== Metallothionein-3 (MT3) in Macaca fascicularis ==

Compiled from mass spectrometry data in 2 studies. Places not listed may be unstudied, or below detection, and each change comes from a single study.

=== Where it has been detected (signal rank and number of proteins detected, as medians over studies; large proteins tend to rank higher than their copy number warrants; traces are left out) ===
* cerebral cortex | no. 1200 of 5300 (1 study)
* spinal cord | no. 2000 of 5200 (1 study)

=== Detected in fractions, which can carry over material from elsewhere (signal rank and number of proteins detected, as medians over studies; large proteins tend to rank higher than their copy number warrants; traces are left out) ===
* cerebral cortex, synaptosomes | no. 790 of 7900 (1 study)